Title: P0CG89 (Histone H4), Glycine max

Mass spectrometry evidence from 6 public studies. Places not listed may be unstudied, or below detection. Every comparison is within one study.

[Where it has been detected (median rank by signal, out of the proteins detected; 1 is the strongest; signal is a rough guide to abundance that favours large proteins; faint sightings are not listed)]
  seed [#120 of 3500 (1 study)]
  alternative protein food [#260 of 4300 (1 study)]
  leaf [#170 of 1800 (3 studies, 100 to 230)]
  leaf (Glycine max with Tetranychus urticae) [#190 of 840 (1 study)]
  tofu [#280 of 1300 (1 study)]